BT_3552 (Peptide chain release factor RF-2), Bacteroides thetaiotaomicron

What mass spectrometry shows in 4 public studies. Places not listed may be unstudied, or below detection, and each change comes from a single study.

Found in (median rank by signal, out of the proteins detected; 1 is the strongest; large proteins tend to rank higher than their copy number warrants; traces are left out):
- cultured cells (Bacteroides thetaiotaomicron with Agathobacter rectalis): #340 of 2000 (1 study)
- cultured cells: #610 of 1900 (4 studies, 370 to 840)

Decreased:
- rokA (glucokinase) deletion vs wild type, in whole cells of Bacteroides thetaiotaomicron VPI-5482: 1.6-fold (n=5)
- rokA deletion in ppGpp0 background vs ppGpp0 alone, in whole cells of Bacteroides thetaiotaomicron VPI-5482: 1.6-fold (n=6)